Title: Tnfrsf12a – Tumor necrosis factor receptor superfamily member 12A, Mus musculus

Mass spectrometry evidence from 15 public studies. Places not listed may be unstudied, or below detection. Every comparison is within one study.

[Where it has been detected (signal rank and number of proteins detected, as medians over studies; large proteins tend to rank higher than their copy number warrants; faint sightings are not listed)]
cerebrospinal fluid | rank 430 of 1900 (3 studies, 380 to 480)
KP-1 cells | rank 2400 of 3600 (1 study)
pancreatic cancer cells | rank 3400 of 7100 (1 study)
embryonic fibroblasts | rank 4300 of 7600 (2 studies, 3300 to 5200)

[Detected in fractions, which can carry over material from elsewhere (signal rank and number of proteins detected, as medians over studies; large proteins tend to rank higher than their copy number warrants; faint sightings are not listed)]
9091 pancreatic cancer cells, culture medium | rank 230 of 2700 (1 study)
8661 pancreatic cancer cells, culture medium | rank 230 of 2600 (1 study)
pancreatic cancer cells, culture medium | rank 300 of 2800 (1 study)
primary hepatocytes, culture medium | rank 490 of 2900 (1 study)

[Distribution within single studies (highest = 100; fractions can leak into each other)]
fractions of 4T1 cells: blebbisomes 100, motile vesicles 82, small extracellular vesicles 23, 2800 g pellet 21, down to large extracellular vesicles 11

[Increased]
CCl4 vs olive oil control, in liver of male C57BL/6 mice: 2.7× (n=3)
24 h 2D culture of primary hepatocytes vs whole liver, in primary hepatocytes isolated from liver of adult male C57BL/6NTac mice and 2D-cultured vs liver of adult male C57BL/6NTac mice: quantified only in Cultured 24 h (n=8)

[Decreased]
trametinib plus nintedanib (3 days) vs untreated, in secreted proteins in concentrated culture supernatant of mouse 9091 pancreatic cancer cells: 88× (n=3)
trametinib plus nintedanib (7 days) vs untreated, in secreted proteins in concentrated culture supernatant of mouse 9091 pancreatic cancer cells: 110× (n=3)
200 nM halofuginone (5 h) vs untreated, in eIF2α S/S cells, in mouse embryonic fibroblasts with wild-type eIF2α (S/S): 2.4× (n=2)
200 nM halofuginone (5 h) vs untreated, in eIF2α A/A cells, in mouse embryonic fibroblasts with non-phosphorylatable eIF2α (S51A, A/A): 3.3× (n=2)
medium from Atg7 knockout adipocytes vs medium from wild type adipocytes, both on high-fat diet, in medium conditioned for 24 h by gonadal white adipose tissue adipocytes from high-fat-diet-fed mice: 7.1× (n=4)
NPLC0393 vs no NPLC0393, both with CCl4, in liver of male C57BL/6 mice: 2.8× (n=3)
BB94 vs DMSO, in conditioned medium of cultured pancreatic cancer cells derived from KPCP mouse tumors: 4.2× (n=3)

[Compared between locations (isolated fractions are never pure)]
MoVes vs small EVs, in extracellular vesicles from mouse 4T1 breast cancer cells: 4× higher (n=3)
MoVes vs large EVs, in extracellular vesicles from mouse 4T1 breast cancer cells: 6.6× higher (n=3)